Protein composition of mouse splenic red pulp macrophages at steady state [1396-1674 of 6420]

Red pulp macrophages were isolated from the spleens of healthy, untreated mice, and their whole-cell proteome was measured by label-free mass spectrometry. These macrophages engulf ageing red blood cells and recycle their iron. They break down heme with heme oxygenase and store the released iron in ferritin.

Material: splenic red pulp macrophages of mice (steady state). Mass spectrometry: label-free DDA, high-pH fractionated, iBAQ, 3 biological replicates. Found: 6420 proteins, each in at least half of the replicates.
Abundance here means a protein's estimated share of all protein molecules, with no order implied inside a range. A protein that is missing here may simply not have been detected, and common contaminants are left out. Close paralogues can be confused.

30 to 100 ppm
- Abi1
- Abi3
- Abr
- Acad8
- Acly
- Aco1
- Acsl5
- Adap2
- Adss1
- Afg2a
- Agk
- Aimp1
- Akr7a2
- Aldh1b1
- Ap2a1
- Ap3b1
- Apeh
- Apoa1
- Arhgap9
- Arhgef2
- Arl1
- Armc10
- Arrb1
- Arsa
- Atl3
- Atp1b3
- Atp2b1
- Atp5if1
- Atp6v0a1
- Axl
- Banf1
- Bcap29
- Bcas2
- Bclaf1
- Bet1
- Ca1
- Cadm1
- Caprin1
- Ccdc134
- Ccdc93
- Ccr3
- Cd5l
- Cdk13
- Cds2
- Cfp
- Chmp2a
- Cnpy4
- Commd1
- Commd10
- Copb1
- Copb2
- Cope
- Cops2
- Cops6
- Cops8
- Cpsf6
- Crat
- Creg1
- Cyba
- Cyfip1
- Dbi
- Dbt
- Ddb1
- Ddx6
- Dennd10
- Denr
- Dglucy
- Dkc1
- Dnaja2
- Drap1
- Edf1
- Eif1ax
- Eif3d
- Eif3h
- Eif4a2
- Eif5b
- Emc2
- Emc6
- Emc8
- Enpp4
- Faf2
- Fam136a
- Fam98b
- Fdxr
- Gbp2
- Gbp3
- Gimap4
- Glrx3
- Gng10
- Gosr2
- Gpld1
- Grk2
- Hacd3
- Hars1
- Hars2
- Hdac1
- Hdlbp
- Herc4
- Hfe
- Hmgb3
- Hnrnpdl
- Hnrnph2
- Hs1bp3
- Idh3g
- Ifi207
- Iigp1
- Ilk
- Impdh2
- Isca2
- Ist1
- Itga2b
- Kif5b
- Kpna3
- Lima1
- Lims1
- Lpcat3
- Lsm8
- Luc7l3
- Ly6d
- Lzic
- Map2k1
- Map2k2
- Mapk3
- Mapkapk2
- Mat2b
- Mdp1
- Mertk
- Mfge8
- Mfsd1
- Mogs
- Msra
- Mtco1
- Mthfd1
- Mvp
- Myadm
- Myo1c
- Myo1f
- Ncf2
- Nckap1l
- Ndufa9
- Ndufs8
- Nudt21
- Nudt5
- Nup43
- Nup62
- Nup93
- Nutf2
- Oas1a
- Ola1
- Otulinl
- Oxsr1
- P4ha1
- Pacsin2
- Pafah1b2
- Paics
- Pcolce
- Pdcd5
- Pdlim4
- Pfdn1
- Pfdn2
- Pfdn6
- Pgp
- Pgrmc1
- Pip4p1
- Pitrm1
- Plcg2
- Plxnb2
- Pmpcb
- Polr2c
- Polr2l
- Ppa1
- Ppa2
- Ppih
- Ppm1g
- Ppp3ca
- Prkra
- Prpf40a
- Prpf8
- Prxl2a
- Psma2
- Psmc3
- Psmd1
- Psmd14
- Psmd5
- Psmd8
- Psme3
- Ptgr3
- Ptp4a2
- Ptpa
- Ptrh2
- Puf60
- Purb
- Pycr2
- Rab35
- Rab9a
- Rad23a
- Rasgrp2
- Rbm25
- Renbp
- Rigi
- Ripk3
- Rmdn1
- Rpl29
- Rps27a
- Rps6ka1
- Rras
- Samm50
- Scpep1
- Sec61g
- Selenof
- Sephs1
- Serpine2
- Serping1
- Sf1
- Sgsh
- Sh3gl1
- Siglec1
- Sigmar1
- Slc25a1
- Slc25a10
- Slc25a24
- Slc29a1
- Slc39a7
- Slc44a2
- Slc49a4
- Smap1
- Smarcc2
- Smc1a
- Snap29
- Sord
- Sp110
- Srm
- Srp72
- Srp9
- Srrt
- Srsf9
- Stard3nl
- Stk10
- Stk17b
- Stk24
- Stoml2
- Strn3
- Stx4
- Sugt1
- Synj2bp
- Sypl1
- Tbl1xr1
- Tfam
- Thrap3
- Thy1
- Timm44
- Timm50
- Tlr7
- Tmed2
- Tmed4
- Tmem11
- Tmem205
- Tmem30a
- Tmem33
- Tmub1
- Tnfaip8
- Tomm22
- Top2b
- Trappc5
- Trip10
- Trp53i11
- Tsga10
- Txnrd2
- Uba2
- Ube2g2
- Ubl5
- Uchl5
- Vac14
- Vars1
- Vwa5a
- Wdr74
- Xrn2
- Yif1b
- Znf706